Oryza sativa PDC2 Pyruvate decarboxylase 2

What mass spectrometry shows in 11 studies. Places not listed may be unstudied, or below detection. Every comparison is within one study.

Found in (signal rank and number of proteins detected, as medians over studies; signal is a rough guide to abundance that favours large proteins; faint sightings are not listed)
- cultured cells | rank 17 of 1900 (1 study)
- seed | rank 55 of 6000 (1 study)
- leaf (Oryza sativa with Magnaporthe oryzae) | rank 100 of 2300 (1 study)
- shoot (Oryza sativa with Rhizoctonia solani) | rank 230 of 4300 (1 study)
- shoot | rank 250 of 4300 (1 study)
- leaf | rank 580 of 6800 (6 studies, 110 to 1700)
- seedling | rank 780 of 4200 (1 study)
- anther | rank 650 of 1700 (1 study)

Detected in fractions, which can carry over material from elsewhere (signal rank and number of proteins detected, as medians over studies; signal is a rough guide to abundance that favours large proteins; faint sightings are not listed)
- mature grain, starch granules | rank 92 of 1200 (1 study)
- shoot, extracellular vesicles | rank 530 of 3900 (1 study)
- shoot, extracellular vesicles (Oryza sativa with Rhizoctonia solani) | rank 650 of 3300 (1 study)

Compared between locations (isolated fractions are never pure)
- Oryza sativa | seed vs leaf | 3.1-fold higher (n=3)